Chlorocebus sabaeus SH2 domain containing 4A (SH2D4A)

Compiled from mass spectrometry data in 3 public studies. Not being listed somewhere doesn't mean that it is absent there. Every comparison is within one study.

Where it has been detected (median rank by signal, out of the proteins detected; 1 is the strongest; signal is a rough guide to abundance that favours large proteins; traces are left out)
Vero E6 cells [rank 2400 of 5100 (2 studies, 1500 to 3300)]
Vero E6 cells (Chlorocebus sabaeus with Severe acute respiratory syndrome coronavirus 2) [rank 2500 of 5200 (2 studies, 2000 to 3100)]
COS-7 cells [rank 3800 of 7900 (1 study)]